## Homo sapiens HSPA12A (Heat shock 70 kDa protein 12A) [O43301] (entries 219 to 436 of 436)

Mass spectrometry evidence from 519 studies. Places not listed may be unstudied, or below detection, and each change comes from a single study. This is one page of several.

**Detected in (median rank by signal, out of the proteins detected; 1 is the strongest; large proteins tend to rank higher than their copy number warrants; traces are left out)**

* SK-MEL-28 cells | no. 4500 of 11000 (1 study)
* HEK293T cells | no. 3700 of 7400 (15 studies, middle half 3400 to 4300)
* SCC13 cells | no. 2900 of 4400 (1 study)
* MKL-1 cells (Homo sapiens with Merkel cell polyomavirus) | no. 2700 of 3900 (1 study)
* IGROV1 cells | no. 3100 of 5200 (1 study)
* dermal fibroblasts | no. 3400 of 5900 (5 studies, 1700 to 4100)
* MelJuSo cells | no. 3600 of 6700 (1 study)
* enteroids | no. 3500 of 6300 (1 study)
* cultured adipocytes | no. 3400 of 6000 (1 study)
* ovarian clear cell carcinoma cells | no. 3400 of 6100 (1 study)
* telencephalic organoids | no. 3400 of 5900 (1 study)
* A-498 cells | no. 3800 of 7400 (1 study)
* HepAD38 cells | no. 3000 of 4400 (1 study)
* U251 cells | no. 3300 of 5400 (1 study)
* LS180 cells | no. 4700 of 11000 (1 study)
* T-REx-293 cells | no. 3800 of 7100 (2 studies, 3200 to 4400)
* interventricular septum | no. 3300 of 5400 (1 study)
* D283 Med cells | no. 4400 of 9600 (1 study)
* bile duct | no. 3100 of 4600 (1 study)
* ARPE-19 cells | no. 4100 of 8300 (1 study)
* MDA-MB-231 cells | no. 3700 of 6600 (3 studies, 3200 to 4600)
* A375 cells | no. 4100 of 8100 (3 studies, 3300 to 4500)
* HT-29 cells | no. 4000 of 7500 (1 study)
* LNCaP cells | no. 4100 of 7600 (2 studies, 2400 to 5700)
* MCF7 cells | no. 4200 of 7600 (4 studies, 2400 to 5500)
* HEK293 Flp-In cells | no. 4400 of 8400 (1 study)
* A549 cells (Homo sapiens with Influenza B virus) | no. 3500 of 5300 (1 study)
* SUM159PT cells | no. 3900 of 6400 (1 study)
* DKFZ-BT66 cells | no. 3700 of 5700 (1 study)
* liver metastasis | no. 4100 of 7000 (1 study)
* colon cancer cells | no. 3900 of 6100 (1 study)
* neural progenitor cells | no. 4300 of 7500 (2 studies, 4100 to 4500)
* 1321N1 cells | no. 5200 of 11000 (1 study)
* differentiated neural progenitor cells | no. 3900 of 5900 (1 study)
* HMC3 cells | no. 4600 of 8200 (1 study)
* GAMG cells | no. 4300 of 7000 (2 studies, 3700 to 4900)
* granulosa cells | no. 3900 of 5700 (1 study)
* HaCaT cells (Homo sapiens with Human alphaherpesvirus 1) | no. 3900 of 5800 (1 study)
* MIA PaCa-2 cells | no. 4300 of 6900 (2 studies, 3800 to 4700)
* 293T cells | no. 4500 of 7600 (1 study)
* HFFF2 cells (Homo sapiens with Human betaherpesvirus 5) | no. 4300 of 6800 (1 study)
* QBI-293 cells | no. 4300 of 7000 (1 study)
* 293T cells (Homo sapiens with Severe acute respiratory syndrome coronavirus 2) | no. 4500 of 7600 (1 study)
* HAP1 cells | no. 4500 of 7200 (7 studies, 2300 to 5000)
* colorectal tumor | no. 5300 of 10000 (1 study)
* neurons | no. 4000 of 5800 (1 study)
* DAOY cells | no. 4400 of 7000 (1 study)
* Caco-2 cells | no. 4500 of 7100 (2 studies, 4200 to 4800)
* A549-hACE2 cells (Homo sapiens with Severe acute respiratory syndrome coronavirus 2) | no. 4400 of 6700 (1 study)
* SK-MEL-2 cells | no. 4900 of 8000 (1 study)
* A549-hACE2 cells | no. 4500 of 6700 (1 study)
* MCF10A cells | no. 5000 of 8400 (2 studies, 4900 to 5200)
* RKO cells | no. 4700 of 7300 (3 studies, 2100 to 4900)
* NCI-H2030 cells | no. 5000 of 7900 (1 study)
* colon organoids | no. 4800 of 7500 (1 study)
* Caco-2 cells (Homo sapiens with Severe acute respiratory syndrome coronavirus 2) | no. 4800 of 7400 (1 study)
* WM239A cells | no. 4800 of 7200 (1 study)
* Flp-In 293 cells | no. 5000 of 7700 (1 study)
* LPS141 cells | no. 5200 of 8200 (1 study)
* HT-1080 cells | no. 5300 of 8500 (2 studies, 4600 to 6100)
* foreskin fibroblasts | no. 5500 of 9000 (1 study)
* MAST109 cells | no. 5500 of 8700 (1 study)
* NCI-H660 cells | no. 5700 of 9500 (1 study)
* PSN1 cells | no. 5600 of 8900 (1 study)
* SK-MEL-147 cells | no. 5400 of 8000 (1 study)
* PANC-1 cells | no. 5800 of 8600 (1 study)
* JJN-3 cells | no. 5900 of 8400 (1 study)
* head and neck squamous cell carcinoma tumor | no. 6200 of 9200 (1 study)

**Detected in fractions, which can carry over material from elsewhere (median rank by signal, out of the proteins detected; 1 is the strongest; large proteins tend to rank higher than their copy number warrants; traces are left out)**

* angular gyrus, sarkosyl-insoluble fraction | no. 49 of 7500 (1 study)
* angular gyrus, Sarkosyl-soluble fraction | no. 48 of 4000 (1 study)
* cerebral cortex, insoluble fraction | no. 28 of 1200 (1 study)
* brain white matter, myelin | no. 75 of 4600 (1 study)
* parietal cortex, extracellular matrix | no. 33 of 590 (1 study)
* cerebral cortex, synaptoneurosomes | no. 120 of 5400 (1 study)
* frontal cortex, sarkosyl-insoluble fraction | no. 77 of 2100 (1 study)
* spinal cord, insoluble fraction | no. 48 of 690 (1 study)
* spinal cord, synaptoneurosomes | no. 140 of 5500 (1 study)
* brain, sarkosyl-insoluble fraction | no. 100 of 2500 (1 study)
* middle frontal gyrus, membranes | no. 85 of 1700 (1 study)
* frontal cortex, extracellular matrix | no. 71 of 900 (1 study)
* iPSC-derived motor neurons, synaptosomes | no. 140 of 3300 (1 study)
* subventricular zone, extracellular matrix | no. 65 of 700 (1 study)
* cerebral cortex, sarkosyl-insoluble fraction | no. 110 of 1800 (1 study)
* breast adipose tissue, extracellular vesicles | no. 140 of 2300 (1 study)
* hippocampus, extracellular matrix | no. 75 of 500 (1 study)
* cerebral cortex, synaptosomes | no. 110 of 840 (1 study)
* brain, extracellular matrix | no. 130 of 1200 (1 study)
* brain microvessels, microvessels | no. 170 of 1600 (1 study)
* substantia nigra pars compacta, neuromelanin granules | no. 150 of 1200 (1 study)
* cerebral cortex, microvessels | no. 330 of 6100 (1 study)
* white matter, extracellular vesicles | no. 340 of 3500 (1 study)
* prefrontal cortex, large extracellular vesicles | no. 210 of 1100 (1 study)
* cingulate gyrus, sarkosyl-insoluble fraction | no. 220 of 1100 (1 study)
* substantia nigra, synaptosomes | no. 240 of 1100 (1 study)
* substantia nigra, neuromelanin granules | no. 330 of 1800 (1 study)
* iPSC-derived cortical neurons, insoluble fraction | no. 580 of 3200 (1 study)
* fibroblasts, cytosol (Homo sapiens with Murine respirovirus) | no. 890 of 5900 (1 study)
* brain, extracellular vesicles | no. 570 of 2400 (2 studies, 280 to 860)
* fibroblasts, cytosol | no. 900 of 6100 (1 study)
* fetal cortex cerebroids, insoluble extracellular matrix fraction | no. 640 of 2500 (1 study)
* retina, RIPA buffer extract | no. 960 of 4600 (1 study)
* NGP cells, plasma membrane | no. 1200 of 5500 (1 study)
* neuroblastoma xenograft, plasma membrane | no. 1100 of 4500 (1 study)
* iPSC-derived astrocytes, extracellular vesicles | no. 1000 of 3600 (1 study)

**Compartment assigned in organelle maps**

* cytosol | NCI-H727 cells, SGBS adipocytes, SGBS preadipocytes

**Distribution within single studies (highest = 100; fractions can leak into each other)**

* kidney cancer cell lines 100, biliary tract cancer cell lines 81, skin cancer cell lines 54, pleura cancer cell lines 53, down to bone cancer cell lines 14
* SK-BR-3 cells 100, HCC1569 cells 91, MCF7 cells 77, HCC1187 cells 76, down to HCC70 cells 29
* HCC1143 cells 100, SUM149PT cells 62, MDA-MB-157 cells 61, HCC1419 cells 56, down to T47D cells 42
* COR-L24 cells 100, KYSE-270 cells 57
* HUVEC 100, induced pluripotent stem cells 14, iPSC-derived endothelial cells 9
* adipocytes 100, white adipose tissue 43, stromal vascular fraction 10
* SNU-182 cells 100, HuH-6 cells 71, HepG2 cells 38, PLC/PRF/5 cells 16, down to HLE cells 1
* AsPC-1 cells 100, PANC-1 cells 6
* SNU-182 cells 100, Huh-6 cells 71, HepG2 cells 38, PLC/PRF/5 cells 16, down to HLE cells 1

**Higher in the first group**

* 3D culture vs 2D culture — human C3A hepatocellular carcinoma cells — 1.7× (n=3)
* day 43 vs day 0 of differentiation — human cerebral organoids derived from stem cells — 1.5× (n=4)
* day 70 vs day 0 of differentiation — human cerebral organoids derived from stem cells — 2.3× (n=4)
* day 120 vs day 0 of differentiation — human cerebral organoids derived from stem cells — 2.9× (n=4)
* neurons vs neural progenitor cells — cortical neurons differentiated from human induced pluripotent stem cells vs neural progenitor cells differentiated from human induced pluripotent stem cells — quantified only in Neurons (n=6)
* cortical organoids (IDMA medium) vs undifferentiated iPSCs — 10-week cortical organoids differentiated from human induced pluripotent stem cells vs human induced pluripotent stem cells (UCLiOO017-A-1 line) — quantified only in IDMA organoid (n=3)
* cortical organoids (BrainPhys medium) vs undifferentiated iPSCs — 10-week cortical organoids differentiated from human induced pluripotent stem cells vs human induced pluripotent stem cells (UCLiOO017-A-1 line) — quantified only in BrainPhys organoid (n=3)
* 14 days of differentiation (PBS) vs undifferentiated — human neural stem cells differentiated in culture for 14 days vs human neural stem cells in culture — 3.4× (n=3)
* rosiglitazone vs solvent control — adipocytes differentiated in culture from stromal vascular fraction cells of human subcutaneous adipose tissue — 3× (n=7)
* embryoid body differentiation vs undifferentiated stem cells — embryoid bodies differentiated from human H9 embryonic stem cells vs human H9 embryonic stem cells — 1.4× (n=3)
* gefitinib-resistant HCC827/GR vs parental HCC827 — human HCC827 lung adenocarcinoma cells — quantified only in GR resistant (n=3)
* auranofin vs untreated control — human HCT116 colorectal carcinoma cells — 2.6× (n=3)
* NDUFB10 knockout vs wild type — human HEK293T cells — 1.7× (n=3)
* PHD2 and GSTP1 double knockout vs control — human HT29 colorectal cancer cells — 1.8× (n=3)
* PHLDA1 silencing vs control shRNA — human IMR-32 neuroblastoma cells stably transduced with shRNA lentivirus — 4.1× (n=5)
* induced hepatocytes vs iPSCs, both control — induced hepatocytes differentiated from human iPSCs in culture vs human induced pluripotent stem cells — quantified only in iHep control (n=5)
* Ngn2-induced neurons (18 days) vs hiPSCs — human hiPSC-derived Ngn2-induced neurons vs human hiPSCs — 84× (n=2)
* day 1 vs day 0 of neuronal differentiation — H9 human embryonic stem cells differentiating into induced neurons by NGN2 induction — 1.8× (n=2)
* day 2 vs day 0 of neuronal differentiation — H9 human embryonic stem cells differentiating into induced neurons by NGN2 induction — 3.6× (n=2)
* day 4 vs day 0 of neuronal differentiation — H9 human embryonic stem cells differentiating into induced neurons by NGN2 induction — 4.6× (n=2)
* day 6 vs day 0 of neuronal differentiation — H9 human embryonic stem cells differentiating into induced neurons by NGN2 induction — 5× (n=2); this study has 3 more such comparisons
* 9 days of differentiation vs undifferentiated iPSCs — human iPSC-derived NGN2-induced glial-free excitatory neurons (igNeurons) differentiated from iPSCs — 14× (n=3)
* day 15 vs day 9 of differentiation — human iPSC-derived NGN2-induced glial-free excitatory neurons (igNeurons) differentiated from iPSCs — 2.2× (n=3)
* day 40 neurons vs undifferentiated iPSCs — human iPSC-derived NGN2-induced glial-free excitatory neurons (igNeurons) differentiated from iPSCs — 66× (n=3)
* day 7 of neuronal induction vs undifferentiated iPSCs — human iPSC-derived cells carrying doxycycline-inducible NGN2, cultured feeder-free — 48× (n=3)
* day 14 of neuronal induction vs undifferentiated iPSCs — human iPSC-derived cells carrying doxycycline-inducible NGN2, cultured feeder-free — 96× (n=3)
* day 3 of neuronal differentiation vs undifferentiated iPSCs — human KOLF2.1J iPSCs differentiated into neurons in culture — 3.4× (n=5)
* day 7 of neuronal differentiation vs undifferentiated iPSCs — human KOLF2.1J iPSCs differentiated into neurons in culture — 7.4× (n=5)
* day 10 of neuronal differentiation vs undifferentiated iPSCs — human KOLF2.1J iPSCs differentiated into neurons in culture — 13× (n=5)
* day 14 of neuronal differentiation vs undifferentiated iPSCs — human KOLF2.1J iPSCs differentiated into neurons in culture — 24× (n=5); this study has 2 more such comparisons
* day 3 vs day 0 of doxycycline-induced NGN3 differentiation — human NGN3-inducible iPSC-derived neurons (NGN3m line) differentiated in culture — quantified only in Day 3 (n=3)
* day 5 vs day 0 of doxycycline-induced NGN3 differentiation — human NGN3-inducible iPSC-derived neurons (NGN3m line) differentiated in culture — quantified only in Day 5 (n=3)
* day 4 of differentiation vs day 0 iPSCs — human Ff-I01 iPSCs differentiated into hepatocyte-like cells in 2D culture — 1.5× (n=2)
* day 7 of differentiation vs day 0 iPSCs — human Ff-I01 iPSCs differentiated into hepatocyte-like cells in 2D culture — 1.5× (n=3)
* day 9 of differentiation vs day 0 iPSCs — human Ff-I01 iPSCs differentiated into hepatocyte-like cells in 2D culture — 1.7× (n=3)
* day 11 of differentiation vs day 0 iPSCs — human Ff-I01 iPSCs differentiated into hepatocyte-like cells in 2D culture — 3.8× (n=3); this study has 3 more such comparisons
* differentiation day 3 (72 h) vs proliferating myoblasts (day -1) — immortalized human KM155C25 skeletal muscle satellite cells — 1.5× (n=3)
* differentiation day 4 (96 h) vs proliferating myoblasts (day -1) — immortalized human KM155C25 skeletal muscle satellite cells — 1.7× (n=3)
* HFrEF without right ventricular dysfunction vs non-failing donor hearts — left ventricular myocardium of human hearts — 1.7× (n=10)
* HFrEF with right ventricular dysfunction vs non-failing donor hearts — left ventricular myocardium of human hearts — 1.8× (n=10)
* doxycycline-induced expanded PABPN1 (Ala16) vs vehicle — cytosolic fraction of human MB135 myoblasts with inducible PABPN1 Ala16 — 1.6× (n=3)
* differentiation time point 10 vs time point 1 — human iPSC-derived patterned motor neurons — 8.4× (n=2)
* day 10 vs day 1 of differentiation, without IGF1 — primary human myotubes differentiated in culture from skeletal muscle myoblasts in serum-free medium — 1.7× (n=4)
* EZH2 inhibitor vs DMSO — human OCI-Ly18 diffuse large B cell lymphoma cells — 2.5× (n=4)
* DOT1L inhibitor plus EZH2 inhibitor vs DMSO — human OCI-Ly18 diffuse large B cell lymphoma cells — 3.6× (n=4)
* day 18 vs day 0 of neuronal induction, 2D culture — human ReNcell neural stem cells differentiated into neurons — 2.4× (n=2)
* day 18 vs day 0 of neuronal induction, 3D culture — human ReNcell neural stem cells differentiated into neurons — 1.9× (n=2)
* KSFM vs MEM culture medium in RWPE-1 cells — human RWPE-1 benign prostate epithelial cells — 1.7× (n=3)
* differentiated vs undifferentiated, wild type — human SH-SY5Y neuroblastoma cells — 3.4× (n=3)
* FT671 vs DMSO, undifferentiated — human SH-SY5Y neuroblastoma cells — quantified only in Undiff FT671 (n=3)
* differentiation for 10 days vs undifferentiated, wild type — human SH-SY5Y neuroblastoma cells — 4.1× (n=3)
* day 90 vs day 60 — intact dorsal forebrain-enriched telencephalic organoids grown from human H9 embryonic stem cells — 1.8× (n=3)
* CPSF6 knockdown vs non-silencing control, both at 39 °C — human U-2 OS osteosarcoma cells — 1.6× (n=4)
* TA shRNA knockdown vs no knockdown, both with doxycycline for 9 days — human WaGa Merkel cell carcinoma cells — 2× (n=3)
* TA shRNA knockdown vs wild type (10 days) — human WaGa Merkel cell carcinoma cells — 2.3× (n=3)
* etoposide-resistant WERI-ETOR vs parental WERI-RB1 — human WERI-RB1 retinoblastoma cells — 1.7× (n=5)

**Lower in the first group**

* 22Rv1 prostate cancer cells vs benign RWPE-1 cells, both in MEM — human 22Rv1 prostate cancer cells vs human RWPE-1 benign prostate epithelial cells — 1.9× (n=3)
* SARS-CoV-2 infection vs mock — primary human brain astrocytes cultured from healthy cortical tissue — 1.5× (n=3)
* HIV-1 and SARS-CoV-2 co-infection vs mock — primary human brain astrocytes cultured from healthy cortical tissue — 1.4× (n=3)
* c9+FTLD-TDP vs healthy control — brain tissue from human donors — 1.9× (n=10)
* triple-negative breast tumor vs matched adjacent non-tumor tissue — surgically resected breast tissue from patients with triple-negative breast cancer — 5.6× (n=9)
* development group (neonates and infants) vs children and adults — brain microvessels isolated from post-mortem human cortex — 2.9× (n=10)
* doxycycline-induced EWSR1-FLI1 knockdown vs untreated — human CHLA-10 Ewing sarcoma cells with doxycycline-inducible EWSR1-FLI1 shRNA — 1.5× (n=3)
* primary colorectal cancer tumour vs normal colon tissue — formalin-fixed paraffin-embedded tissue from colorectal cancer patients — 1.7× (n=16)
* colorectal cancer tumor vs adjacent normal tissue — colon tissue from colorectal cancer patients — 2.3× (n=45)
* differentiated cells vs stem cells — differentiated epithelial cells of human colon organoids grown in vitro vs stem cells of human colon organoids grown in vitro — 1.7× (n=3)
* COX6B1 knockout vs wild type — human HEK293 cells — 1.7× (n=3)
* MG132 vs DMSO in complete medium — human HEK293T cells — 1.7× (n=4)
* iPSC 201B7 vs parental dermal fibroblasts — human induced pluripotent stem cells 201B7 vs human dermal fibroblasts HDF1388 in culture — 14× (n=3)
* basal-out suspension culture vs Matrigel culture, both in differentiation medium for 6 days — human jejunal enteroids derived from adult stem cells — 6.2× (n=4)
* apical-out suspension culture vs Matrigel culture, both in differentiation medium for 6 days — human jejunal enteroids derived from adult stem cells — 3.7× (n=4)
* chronic BRAF-inhibitor resistant vs parental, both DMSO-treated — human K029A melanoma cells — 7.8× (n=3)
* day 34 vs day 22 of differentiation — kidney organoids differentiated from human induced pluripotent stem cells — 2.1× (n=3)
* aortic valve stenosis vs mitral valve regurgitation — left ventricular myocardial tissue of human adults — 1.8× (n=17)
* 10 nM R1881 vs ethanol vehicle — human LNCaP cells grown in charcoal-stripped serum medium — 1.8× (n=3)
* large cell carcinoma vs adenocarcinoma — early-stage non-small cell lung cancer tumours — 1.4× (n=22)
* large cell neuroendocrine carcinoma vs adenocarcinoma — early-stage non-small cell lung cancer tumours — 1.5× (n=10)
* long-term estrogen-deprived (LTED) vs parental, both serum-starved and unstimulated — human MCF7 breast cancer cells — 3.7× (n=3)
* tamoxifen-resistant (TAMR) vs parental, both serum-starved and unstimulated — human MCF7 breast cancer cells — 5.1× (n=3)
* long-term estrogen-deprived (LTED) cells in their own estrogen-free medium vs parental cells in normal medium — human MCF7 breast cancer cells — 2.3× (n=3)
* tamoxifen-resistant (TAMR) cells with 4-hydroxytamoxifen vs parental cells in normal medium — human MCF7 breast cancer cells — 4.3× (n=3)
* long-term estrogen deprivation vs parental regular medium — human MCF7 breast cancer cells — 1.8× (n=3)
* PC3 prostate cancer cells vs benign RWPE-1 cells, both in MEM — human PC3 prostate cancer cells vs human RWPE-1 benign prostate epithelial cells — quantified only in RWPE-1 MEM (n=3)
* retinoic acid (7 days) vs vehicle — human SH-SY5Y neuroblastoma cells — 2.6× (n=3)
* SW620 vs SW480 cells — human SW620 colorectal adenocarcinoma cells vs human SW480 colorectal adenocarcinoma cells — 1.6× (n=3)
* 32 °C vs 37 °C in CPSF6 knockdown cells — human U-2 OS osteosarcoma cells — 1.6× (n=4)

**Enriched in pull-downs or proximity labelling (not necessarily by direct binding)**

* Kir2.1 wild-type BioID vs transmembrane control BioID — BirA*-FLAG bait BioID streptavidin pull-downs from human Flp-In T-REx 293 cells — quantified only in Kir2.1 WT (n=3)
* EPHB6-BirA*-FLAG pull-down vs YFP-BirA*-FLAG control — streptavidin pull-downs from human Flp-In T-REx HEK293 cells expressing BirA* fusion proteins, treated with tetracycline and biotin — 6.2× (n=3)
* EPHA2-BirA*-FLAG BioID vs YFP-BirA*-FLAG control — streptavidin pull-downs from human HEK293 T-REx cells expressing BirA*-FLAG fusions, induced with tetracycline and treated with biotin — 4.8× (n=3)
* mouse anti-ITM2B pull-down vs mouse IgG control — anti-ITM2B immunoprecipitates from post-mortem human retina — 3.4× (n=3, technical repeats)

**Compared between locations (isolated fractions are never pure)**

* late vs early endosomes, infected without amphotericin B — Homo sapiens A549 cells — 1.6× lower (n=3)
* primary adipocytes vs stromal vascular fraction — Homo sapiens — 10× higher (n=7)
* density fraction 4 (endo-lysosomal-enriched EVs) vs fraction 1 (plasma membrane-enriched EVs) — extracellular vesicles isolated by density gradient from postmortem brain tissue of individuals with Alzheimer's disease — 5× higher (n=8)
* density fraction 8 vs fraction 1 — extracellular vesicles isolated by density gradient from postmortem brain tissue of individuals with Alzheimer's disease — 5.6× higher (n=5)
* artery vs adjacent parenchyma, non-demented control — Homo sapiens — 1.9× lower (n=4)
* hepatic stellate cells vs hepatocytes — Homo sapiens — quantified only in Stellate cells (n=3)
* HUVECs vs iPSCs — Homo sapiens — 6.9× higher (n=3)
* neurites vs somata, wild-type ZNF804A — Homo sapiens iPSC-derived cortical neurons — 1.6× higher (n=5)
* large EVs vs small EVs, both from non-demented controls — Homo sapiens prefrontal cortex — 9.6× higher (n=3, technical repeats)
* fibroblast-like synoviocytes vs mesenchymal stromal cells — Homo sapiens — 2.4× higher (n=5)
* whole adipose tissue vs stromal vascular fraction — Homo sapiens — 4.6× higher (n=7)

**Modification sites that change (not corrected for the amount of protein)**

* S23 phosphorylation (O43301): DYRK1A(WT)-SFB overexpression vs parental — human RPE-1 retinal pigment epithelial cells — 1.4× lower (n=4)
* S23 phosphorylation (O43301): kinase-dead DYRK1A(K188R)-SFB vs wild-type DYRK1A-SFB overexpression — human RPE-1 retinal pigment epithelial cells — 1.9× higher (n=4)
* S23 phosphorylation (O43301): LB-100 (4 µM, 12 h) vs untreated — human SW-480 colorectal adenocarcinoma cells — 1.9× higher (n=4)